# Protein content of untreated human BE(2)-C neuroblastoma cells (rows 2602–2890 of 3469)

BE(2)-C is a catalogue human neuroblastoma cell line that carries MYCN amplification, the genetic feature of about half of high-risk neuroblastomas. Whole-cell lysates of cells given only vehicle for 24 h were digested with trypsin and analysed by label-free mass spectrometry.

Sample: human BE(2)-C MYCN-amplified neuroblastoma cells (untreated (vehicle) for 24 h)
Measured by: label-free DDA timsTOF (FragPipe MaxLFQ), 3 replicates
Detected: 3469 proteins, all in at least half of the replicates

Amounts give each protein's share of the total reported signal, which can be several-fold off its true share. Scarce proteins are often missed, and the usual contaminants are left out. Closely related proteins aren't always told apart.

Golgi SNAP receptor complex member 2 (GOSR2) [O14653]	77 ppm
Peptidyl-prolyl cis-trans isomerase FKBP14 (FKBP14) [Q9NWM8]	77 ppm
THO complex subunit 6 (THOC6) [Q86W42]	77 ppm
THUMP domain-containing protein 1 (THUMPD1) [Q9NXG2]	77 ppm
Pseudouridine-5'-phosphatase (PUDP) [Q08623]	77 ppm
182 kDa tankyrase-1-binding protein (TNKS1BP1) [Q9C0C2]	77 ppm
Mitochondrial import receptor subunit TOM40 homolog (TOMM40) [O96008]	77 ppm
Exocyst complex component 6 (EXOC6) [Q8TAG9]	77 ppm
Elongator complex protein 1 (ELP1) [O95163]	76 ppm
Corrinoid adenosyltransferase MMAB (MMAB) [Q96EY8]	76 ppm
m-AAA protease-interacting protein 1, mitochondrial (MAIP1) [Q8WWC4]	76 ppm
Uncharacterized protein KIAA1143 (KIAA1143) [Q96AT1]	76 ppm
ATP-dependent RNA helicase DDX54 (DDX54) [Q8TDD1]	76 ppm
Transcription factor COE3 (EBF3) [Q9H4W6]	76 ppm
GA-binding protein alpha chain (GABPA) [Q06546]	76 ppm
DnaJ homolog subfamily C member 3 (DNAJC3) [Q13217]	76 ppm
U3 small nucleolar RNA-associated protein 6 homolog (UTP6) [Q9NYH9]	76 ppm
Mediator of RNA polymerase II transcription subunit 14 (MED14) [O60244]	76 ppm, seen in 2 of 3
Nucleolar protein 10 (NOL10) [Q9BSC4]	76 ppm
SHC-transforming protein 1 (SHC1) [P29353]	76 ppm
FAST kinase domain-containing protein 2, mitochondrial (FASTKD2) [Q9NYY8]	76 ppm
Protein phosphatase 1F (PPM1F) [P49593]	76 ppm
Insulin-like growth factor 2 (IGF2) [P01344]	76 ppm, seen in 2 of 3
Protein PRRC1 (PRRC1) [Q96M27]	76 ppm
Complex I assembly factor ACAD9, mitochondrial (ACAD9) [Q9H845]	76 ppm
NEDD8-conjugating enzyme Ubc12 (UBE2M) [P61081]	76 ppm
Mediator of DNA damage checkpoint protein 1 (MDC1) [Q14676]	75 ppm
Spermatogenesis-associated serine-rich protein 2 (SPATS2) [Q86XZ4]	75 ppm
UPF0488 protein C8orf33 (C8orf33) [Q9H7E9]	75 ppm
Casein kinase I isoform epsilon (CSNK1E) [P49674]	75 ppm, seen in 2 of 3
Homeobox protein Meis2 (MEIS2) [O14770]	75 ppm
Zinc finger protein ubi-d4 (DPF2) [Q92785]	75 ppm
Mothers against decapentaplegic homolog 4 (SMAD4) [Q13485]	75 ppm
HEAT repeat-containing protein 3 (HEATR3) [Q7Z4Q2]	75 ppm
PRA1 family protein 3 (ARL6IP5) [O75915]	75 ppm
Transcription factor 4 (TCF4) [P15884]	75 ppm
Cytotoxic granule associated RNA binding protein TIA1 (TIA1) [P31483]	75 ppm
Inactive C-alpha-formylglycine-generating enzyme 2 (SUMF2) [Q8NBJ7]	75 ppm
Synaptosomal-associated protein 25 (SNAP25) [P60880]	75 ppm
Crooked neck-like protein 1 (CRNKL1) [Q9BZJ0]	75 ppm
E3 ubiquitin-protein ligase Itchy homolog (ITCH) [Q96J02]	75 ppm
NADP-dependent malic enzyme (ME1) [P48163]	75 ppm
CCR4-NOT transcription complex subunit 7 (CNOT7) [Q9UIV1]	75 ppm
Histone RNA hairpin-binding protein (SLBP) [Q14493]	75 ppm, seen in 2 of 3
Myc-associated zinc finger protein (MAZ) [P56270]	75 ppm
Carnitine O-palmitoyltransferase 1, liver isoform (CPT1A) [P50416]	75 ppm, seen in 2 of 3
tRNA N6-adenosine threonylcarbamoyltransferase (OSGEP) [Q9NPF4]	75 ppm
COMM domain-containing protein 9 (COMMD9) [Q9P000]	75 ppm
Cell division cycle protein 27 homolog (CDC27) [P30260]	74 ppm, seen in 2 of 3
Large ribosomal subunit protein bL32m (MRPL32) [Q9BYC8]	74 ppm
Argininosuccinate lyase (ASL) [P04424]	74 ppm
U3 small nucleolar ribonucleoprotein protein IMP4 (IMP4) [Q96G21]	74 ppm
Zinc finger MYM-type protein 2 (ZMYM2) [Q9UBW7]	74 ppm
Catenin alpha-2 (CTNNA2) [P26232]	74 ppm
Insulin gene enhancer protein ISL-1 (ISL1) [P61371]	74 ppm
UV excision repair protein RAD23 homolog A (RAD23A) [P54725]	74 ppm, seen in 2 of 3
RNA-binding protein Nova-1 (NOVA1) [P51513]	74 ppm
Exocyst complex component 4 (EXOC4) [Q96A65]	74 ppm
Trafficking protein particle complex subunit 6B (TRAPPC6B) [Q86SZ2]	74 ppm
Dynactin subunit 4 (DCTN4) [Q9UJW0]	74 ppm, seen in 2 of 3
DNA-directed RNA polymerases I and III subunit RPAC2 (POLR1D) [P0DPB6]	74 ppm
Ribosome-releasing factor 2, mitochondrial (GFM2) [Q969S9]	74 ppm
ADP-ribosylation factor-binding protein GGA2 (GGA2) [Q9UJY4]	74 ppm
High affinity cationic amino acid transporter 1 (SLC7A1) [P30825]	74 ppm
Golgin subfamily A member 2 (GOLGA2) [Q08379]	74 ppm
PIN2/TERF1-interacting telomerase inhibitor 1 (PINX1) [Q96BK5]	74 ppm, seen in 2 of 3
E3 ubiquitin-protein ligase MYCBP2 (MYCBP2) [O75592]	74 ppm
Kinesin-like protein KIF22 (KIF22) [Q14807]	74 ppm
Coactosin-like protein (COTL1) [Q14019]	73 ppm
Septin-8 (SEPTIN8) [Q92599]	73 ppm
Plastin-1 (PLS1) [Q14651]	73 ppm
Cytosolic 5'-nucleotidase 3A (NT5C3A) [Q9H0P0]	73 ppm
Cytoplasmic dynein 1 intermediate chain 1 (DYNC1I1) [O14576]	73 ppm, seen in 2 of 3
Zinc finger protein 638 (ZNF638) [Q14966]	73 ppm
Intermembrane lipid transfer protein VPS13C (VPS13C) [Q709C8]	73 ppm, seen in 2 of 3
Gamma-aminobutyric acid receptor-associated protein-like 2 (GABARAPL2) [P60520]	73 ppm
Protein pelota homolog (PELO) [Q9BRX2]	73 ppm
Zinc finger CCCH domain-containing protein 18 (ZC3H18) [Q86VM9]	73 ppm
Serine/threonine-protein phosphatase 2A activator (PTPA) [Q15257]	73 ppm
RNA polymerase-associated protein CTR9 homolog (CTR9) [Q6PD62]	73 ppm
Integrator complex assembly factor BRAT1 (BRAT1) [Q6PJG6]	73 ppm
ADP-dependent glucokinase (ADPGK) [Q9BRR6]	73 ppm
Cytochrome c oxidase subunit 7C, mitochondrial (COX7C) [P15954]	73 ppm
Programmed cell death protein 10 (PDCD10) [Q9BUL8]	73 ppm
Dual specificity protein phosphatase 12 (DUSP12) [Q9UNI6]	73 ppm
TELO2-interacting protein 1 homolog (TTI1) [O43156]	73 ppm
Liprin-alpha-1 (PPFIA1) [Q13136]	73 ppm
Dynactin subunit 5 (DCTN5) [Q9BTE1]	73 ppm
E3 ubiquitin-protein ligase RING1 (RING1) [Q06587]	73 ppm
Cilia- and flagella-associated protein 20 (CFAP20) [Q9Y6A4]	73 ppm, seen in 2 of 3
Nuclear receptor coactivator 7 (NCOA7) [Q8NI08]	73 ppm
RNA-binding protein MEX3A (MEX3A) [A1L020]	73 ppm
E3 ubiquitin-protein ligase BRE1B (RNF40) [O75150]	73 ppm
Stromal cell-derived factor 2-like protein 1 (SDF2L1) [Q9HCN8]	73 ppm
RNA-binding protein 12B (RBM12B) [Q8IXT5]	73 ppm
Cyclic AMP-responsive element-binding protein 1 (CREB1) [P16220]	73 ppm, seen in 2 of 3
Methyl-CpG-binding protein 2 (MECP2) [P51608]	73 ppm
Deubiquitinating protein VCPIP1 (VCPIP1) [Q96JH7]	73 ppm
Leucine carboxyl methyltransferase 1 (LCMT1) [Q9UIC8]	72 ppm
Vacuolar protein sorting-associated protein 28 homolog (VPS28) [Q9UK41]	72 ppm
DCN1-like protein 5 (DCUN1D5) [Q9BTE7]	72 ppm
Ribosomal protein uL24-like (RPL26L1) [Q9UNX3]	72 ppm
Sacsin (SACS) [Q9NZJ4]	72 ppm
Ras-related protein Rap-1A (RAP1A) [P62834]	72 ppm, seen in 2 of 3
Alpha-globin transcription factor CP2 (TFCP2) [Q12800]	72 ppm
Apoptosis-stimulating of p53 protein 1 (PPP1R13B) [Q96KQ4]	72 ppm
Pancreatic progenitor cell differentiation and proliferation factor (PPDPF) [Q9H3Y8]	72 ppm
Pyridoxal kinase (PDXK) [O00764]	72 ppm
Synaptic vesicle glycoprotein 2A (SV2A) [Q7L0J3]	72 ppm
Lanosterol synthase (LSS) [P48449]	72 ppm
Mitochondrial 10-formyltetrahydrofolate dehydrogenase (ALDH1L2) [Q3SY69]	72 ppm
Protein arginine N-methyltransferase 3 (PRMT3) [O60678]	72 ppm
U3 small nucleolar RNA-associated protein NOL7 (NOL7) [Q9UMY1]	72 ppm
Small ubiquitin-related modifier 3 (SUMO3) [P55854]	72 ppm
Large ribosomal subunit protein uL2m (MRPL2) [Q5T653]	72 ppm
Major centromere autoantigen B (CENPB) [P07199]	72 ppm
Mediator of RNA polymerase II transcription subunit 4 (MED4) [Q9NPJ6]	71 ppm
Guanine nucleotide-binding protein G(i) subunit alpha-2 (GNAI2) [P04899]	71 ppm
PHD finger protein 14 (PHF14) [O94880]	71 ppm, seen in 2 of 3
Large ribosomal subunit protein uL14m (MRPL14) [Q6P1L8]	71 ppm
Targeting protein for Xklp2 (TPX2) [Q9ULW0]	71 ppm
Mitochondrial ribonuclease P catalytic subunit (PRORP) [O15091]	71 ppm, seen in 2 of 3
Zinc finger C3HC-type protein 1 (ZC3HC1) [Q86WB0]	71 ppm
Proto-oncogene tyrosine-protein kinase Src (SRC) [P12931]	71 ppm, seen in 2 of 3
Charged multivesicular body protein 4a (CHMP4A) [Q9BY43]	71 ppm
MOB-like protein phocein (MOB4) [Q9Y3A3]	71 ppm
Glutathione peroxidase 7 (GPX7) [Q96SL4]	71 ppm
Calpastatin (CAST) [P20810]	71 ppm
Sterile alpha motif domain-containing protein 1 (SAMD1) [Q6SPF0]	71 ppm, seen in 2 of 3
Beta-adrenergic receptor kinase 1 (GRK2) [P25098]	71 ppm, seen in 2 of 3
UDP-N-acetylhexosamine pyrophosphorylase (UAP1) [Q16222]	71 ppm, seen in 2 of 3
Mitochondrial fission factor (MFF) [Q9GZY8]	71 ppm
GDNF family receptor alpha-2 (GFRA2) [O00451]	71 ppm
Sodium/potassium-transporting ATPase subunit alpha-3 (ATP1A3) [P13637]	71 ppm
ATP-dependent zinc metalloprotease YME1L1 (YME1L1) [Q96TA2]	71 ppm
Protein FAM91A1 (FAM91A1) [Q658Y4]	71 ppm
Integrin alpha-1 (ITGA1) [P56199]	71 ppm
ELAV-like protein 2 (ELAVL2) [Q12926]	70 ppm, seen in 2 of 3
ARF GTPase-activating protein GIT2 (GIT2) [Q14161]	70 ppm
Glycogen synthase kinase-3 beta (GSK3B) [P49841]	70 ppm
Methylthioribulose-1-phosphate dehydratase (APIP) [Q96GX9]	70 ppm, seen in 2 of 3
Eukaryotic translation initiation factor 1b (EIF1B) [O60739]	70 ppm
THO complex subunit 1 (THOC1) [Q96FV9]	70 ppm
E3 ubiquitin-protein ligase MARCHF5 (MARCHF5) [Q9NX47]	70 ppm
Regulation of nuclear pre-mRNA domain-containing protein 1A (RPRD1A) [Q96P16]	70 ppm
Mitogen-activated protein kinase 3 (MAPK3) [P27361]	70 ppm
ADP-ribosylation factor-like protein 6-interacting protein 4 (ARL6IP4) [Q66PJ3]	70 ppm
GTPase NRas (NRAS) [P01111]	70 ppm, seen in 2 of 3
Transmembrane protein 205 (TMEM205) [Q6UW68]	70 ppm
Serine/threonine-protein kinase 38 (STK38) [Q15208]	70 ppm, seen in 2 of 3
Large ribosomal subunit protein bL21m (MRPL21) [Q7Z2W9]	70 ppm
rRNA-processing protein FCF1 homolog (FCF1) [Q9Y324]	70 ppm
Mitochondrial Rho GTPase 2 (RHOT2) [Q8IXI1]	70 ppm
Zinc finger protein 629 (ZNF629) [Q9UEG4]	70 ppm
Transformation/transcription domain-associated protein (TRRAP) [Q9Y4A5]	70 ppm
Pericentriolar material 1 protein (PCM1) [Q15154]	69 ppm
Zinc finger protein 512 (ZNF512) [Q96ME7]	69 ppm
PSME3-interacting protein (PSME3IP1) [Q9GZU8]	69 ppm
D-beta-hydroxybutyrate dehydrogenase, mitochondrial (BDH1) [Q02338]	69 ppm, seen in 2 of 3
Small ribosomal subunit protein mS33 (MRPS33) [Q9Y291]	69 ppm
Polymerase delta-interacting protein 2 (POLDIP2) [Q9Y2S7]	69 ppm
Serine/threonine-protein kinase MRCK beta (CDC42BPB) [Q9Y5S2]	69 ppm
Mth938 domain-containing protein (AAMDC) [Q9H7C9]	69 ppm
Perilipin-3 (PLIN3) [O60664]	69 ppm
Squalene monooxygenase (SQLE) [Q14534]	69 ppm
E3 ubiquitin-protein ligase listerin (LTN1) [O94822]	69 ppm
Transcriptional enhancer factor TEF-1 (TEAD1) [P28347]	69 ppm
tRNA (uracil-5-)-methyltransferase homolog A (TRMT2A) [Q8IZ69]	69 ppm
Dimethyladenosine transferase 2, mitochondrial (TFB2M) [Q9H5Q4]	69 ppm
Peptidyl-prolyl cis-trans isomerase D (PPID) [Q08752]	69 ppm
Ribosome-binding protein 1 (RRBP1) [Q9P2E9]	69 ppm
Inositol-tetrakisphosphate 1-kinase (ITPK1) [Q13572]	69 ppm
Protein PALS2 (PALS2) [Q9NZW5]	69 ppm
Splicing regulator SDE2 (SDE2) [Q6IQ49]	69 ppm, seen in 2 of 3
Transcriptional regulator protein Pur-beta (PURB) [Q96QR8]	69 ppm
Transcriptional regulator ATRX (ATRX) [P46100]	69 ppm
Glutamate--cysteine ligase regulatory subunit (GCLM) [P48507]	69 ppm
Amine oxidase [flavin-containing] A (MAOA) [P21397]	68 ppm
N-terminal kinase-like protein (SCYL1) [Q96KG9]	68 ppm, seen in 2 of 3
Charged multivesicular body protein 2a (CHMP2A) [O43633]	68 ppm
Ethylmalonyl-CoA decarboxylase (ECHDC1) [Q9NTX5]	68 ppm, seen in 2 of 3
Putative E3 ubiquitin-protein ligase UBR7 (UBR7) [Q8N806]	68 ppm
ATP-binding cassette sub-family F member 3 (ABCF3) [Q9NUQ8]	68 ppm
Protein O-glucosyltransferase 2 (POGLUT2) [Q6UW63]	68 ppm
Integrator complex subunit 11 (INTS11) [Q5TA45]	68 ppm
Stathmin-3 (STMN3) [Q9NZ72]	68 ppm, seen in 2 of 3
Phosphomevalonate kinase (PMVK) [Q15126]	68 ppm
E3 ubiquitin-protein ligase ZNF598 (ZNF598) [Q86UK7]	68 ppm
Guanine nucleotide-binding protein subunit alpha-11 (GNA11) [P29992]	68 ppm, seen in 2 of 3
WW domain-containing adapter protein with coiled-coil (WAC) [Q9BTA9]	68 ppm
Dual specificity protein phosphatase 3 (DUSP3) [P51452]	68 ppm
Dual specificity mitogen-activated protein kinase kinase 1 (MAP2K1) [Q02750]	67 ppm
Hippocalcin-like protein 1 (HPCAL1) [P37235]	67 ppm
Kinetochore protein NDC80 homolog (NDC80) [O14777]	67 ppm
Galanin peptides (GAL) [P22466]	67 ppm
WD repeat-containing protein 11 (WDR11) [Q9BZH6]	67 ppm
Fibronectin (FN1) [P02751]	67 ppm
Large ribosomal subunit protein bL17m (MRPL17) [Q9NRX2]	67 ppm
Alpha-N-acetylgalactosaminidase (NAGA) [P17050]	67 ppm, seen in 2 of 3
Phosphatidylserine synthase 1 (PTDSS1) [P48651]	67 ppm
Exocyst complex component 3 (EXOC3) [O60645]	67 ppm
Probable ATP-dependent RNA helicase DDX20 (DDX20) [Q9UHI6]	67 ppm
Adenosine 5'-monophosphoramidase HINT2 (HINT2) [Q9BX68]	67 ppm
Serine-protein kinase ATM (ATM) [Q13315]	67 ppm, seen in 2 of 3
CXXC motif containing zinc binding protein (CZIB) [Q9NWV4]	67 ppm
Histone acetyltransferase KAT7 (KAT7) [O95251]	67 ppm
RNA-binding protein 7 (RBM7) [Q9Y580]	67 ppm
Nuclear pore complex protein Nup160 (NUP160) [Q12769]	67 ppm
ATP synthase mitochondrial F1 complex assembly factor 1 (ATPAF1) [Q5TC12]	67 ppm
Membrane-associated progesterone receptor component 2 (PGRMC2) [O15173]	67 ppm, seen in 2 of 3
Helicase-like transcription factor (HLTF) [Q14527]	66 ppm
AP-3 complex subunit beta-1 (AP3B1) [O00203]	66 ppm
Serpin B6 (SERPINB6) [P35237]	66 ppm
Transmembrane emp24 domain-containing protein 3 (TMED3) [Q9Y3Q3]	66 ppm
Forkhead box protein K2 (FOXK2) [Q01167]	66 ppm
Guanine nucleotide-binding protein G(I)/G(S)/G(O) subunit gamma-12 (GNG12) [Q9UBI6]	66 ppm
Protein phosphatase inhibitor 2 (PPP1R2) [P41236]	66 ppm
Ras-related protein Rab-22A (RAB22A) [Q9UL26]	66 ppm
STE20-like serine/threonine-protein kinase (SLK) [Q9H2G2]	66 ppm
Long-chain fatty acid transport protein 4 (SLC27A4) [Q6P1M0]	66 ppm
Fragile X messenger ribonucleoprotein 1 (FMR1) [Q06787]	66 ppm
Protein CUSTOS (CUSTOS) [Q96C57]	66 ppm
E3 ubiquitin-protein ligase RNF113A (RNF113A) [O15541]	66 ppm
Surfeit locus protein 4 (SURF4) [O15260]	66 ppm
Replication termination factor 2 (RTF2) [Q9BY42]	66 ppm
Protein numb homolog (NUMB) [P49757]	66 ppm
UPF0489 protein C5orf22 (C5orf22) [Q49AR2]	66 ppm
Activating transcription factor 7-interacting protein 1 (ATF7IP) [Q6VMQ6]	66 ppm
AP-2 complex subunit sigma (AP2S1) [P53680]	66 ppm, seen in 2 of 3
RNA-binding protein FXR2 (FXR2) [P51116]	66 ppm
Beta-adducin (ADD2) [P35612]	66 ppm
Interferon-inducible double-stranded RNA-dependent protein kinase activator A (PRKRA) [O75569]	66 ppm
Cysteine desulfurase (NFS1) [Q9Y697]	65 ppm
Glutamate--cysteine ligase catalytic subunit (GCLC) [P48506]	65 ppm, seen in 2 of 3
Multivesicular body subunit 12A (MVB12A) [Q96EY5]	65 ppm, seen in 2 of 3
Adenylyltransferase and sulfurtransferase MOCS3 (MOCS3) [O95396]	65 ppm
Zinc finger protein 346 (ZNF346) [Q9UL40]	65 ppm
Threonine--tRNA ligase 2, cytoplasmic (TARS3) [A2RTX5]	65 ppm, seen in 2 of 3
Anoctamin-6 (ANO6) [Q4KMQ2]	65 ppm
DNA polymerase delta catalytic subunit (POLD1) [P28340]	65 ppm
UPF0461 protein C5orf24 (C5orf24) [Q7Z6I8]	65 ppm, seen in 2 of 3
Microtubule-associated protein RP/EB family member 3 (MAPRE3) [Q9UPY8]	65 ppm
Golgi-specific brefeldin A-resistance guanine nucleotide exchange factor 1 (GBF1) [Q92538]	65 ppm
Long-chain-fatty-acid--CoA ligase 1 (ACSL1) [P33121]	65 ppm
Vacuolar protein-sorting-associated protein 36 (VPS36) [Q86VN1]	65 ppm
Deoxycytidine kinase (DCK) [P27707]	65 ppm
DNA-directed RNA polymerase II subunit RPB9 (POLR2I) [P36954]	65 ppm
Tyrosine-protein kinase Fyn (FYN) [P06241]	65 ppm
Nucleoporin NDC1 (NDC1) [Q9BTX1]	65 ppm
Protein farnesyltransferase/geranylgeranyltransferase type-1 subunit alpha (FNTA) [P49354]	65 ppm
Peroxiredoxin-like 2A (PRXL2A) [Q9BRX8]	65 ppm
Outer mitochondrial transmembrane helix translocase (ATAD1) [Q8NBU5]	65 ppm
Vacuolar protein sorting-associated protein 33B (VPS33B) [Q9H267]	64 ppm
Cyclin-T1 (CCNT1) [O60563]	64 ppm, seen in 2 of 3
Serine/threonine-protein kinase PLK1 (PLK1) [P53350]	64 ppm
REST corepressor 3 (RCOR3) [Q9P2K3]	64 ppm, seen in 2 of 3
Mitochondrial dicarboxylate carrier (SLC25A10) [Q9UBX3]	64 ppm
RAC-gamma serine/threonine-protein kinase (AKT3) [Q9Y243]	64 ppm
Leucine-rich repeat-containing protein 57 (LRRC57) [Q8N9N7]	64 ppm, seen in 2 of 3
Calcium load-activated calcium channel (TMCO1) [Q9UM00]	64 ppm
Pyridoxal-dependent decarboxylase domain-containing protein 1 (PDXDC1) [Q6P996]	64 ppm
Serine hydrolase RBBP9 (RBBP9) [O75884]	64 ppm, seen in 2 of 3
Integrator complex subunit 13 (INTS13) [Q9NVM9]	64 ppm
Transmembrane protein 33 (TMEM33) [P57088]	64 ppm
Thioredoxin, mitochondrial (TXN2) [Q99757]	64 ppm
Chromosome-associated kinesin KIF4A (KIF4A) [O95239]	64 ppm
Zinc finger CCCH-type with G patch domain-containing protein (ZGPAT) [Q8N5A5]	64 ppm, seen in 2 of 3
Cyclin-dependent kinase 2 (CDK2) [P24941]	64 ppm
Dedicator of cytokinesis protein 7 (DOCK7) [Q96N67]	63 ppm
Cullin-4B (CUL4B) [Q13620]	63 ppm
Ceramide transfer protein (CERT1) [Q9Y5P4]	63 ppm
Protein CIP2A (CIP2A) [Q8TCG1]	63 ppm
DNA replication complex GINS protein PSF3 (GINS3) [Q9BRX5]	63 ppm
Nucleolar GTP-binding protein 2 (GNL2) [Q13823]	63 ppm
Pre-mRNA-splicing factor ATP-dependent RNA helicase DHX16 (DHX16) [O60231]	63 ppm
DNA-binding protein REPIN1 (REPIN1) [Q9BWE0]	63 ppm
U8 snoRNA-decapping enzyme (NUDT16) [Q96DE0]	63 ppm, seen in 2 of 3
E3 ubiquitin-protein ligase CBL-B (CBLB) [Q13191]	63 ppm, seen in 2 of 3
Zinc finger CCCH domain-containing protein 11A (ZC3H11A) [O75152]	63 ppm
Protein zwilch homolog (ZWILCH) [Q9H900]	63 ppm
Small ribosomal subunit protein uS15m (MRPS15) [P82914]	63 ppm, seen in 2 of 3
RNA polymerase II-associated protein 1 (RPAP1) [Q9BWH6]	62 ppm
Vesicle transport through interaction with t-SNAREs homolog 1A (VTI1A) [Q96AJ9]	62 ppm
Large ribosomal subunit protein mL51 (MRPL51) [Q4U2R6]	62 ppm, seen in 2 of 3
Synaptogyrin-1 (SYNGR1) [O43759]	62 ppm, seen in 2 of 3
BPTF-associated chromatin complex component 1 (BACC1) [Q8IXM2]	62 ppm
Tether containing UBX domain for GLUT4 (ASPSCR1) [Q9BZE9]	62 ppm, seen in 2 of 3
Ragulator complex protein LAMTOR1 (LAMTOR1) [Q6IAA8]	62 ppm
RNA exonuclease 4 (REXO4) [Q9GZR2]	62 ppm, seen in 2 of 3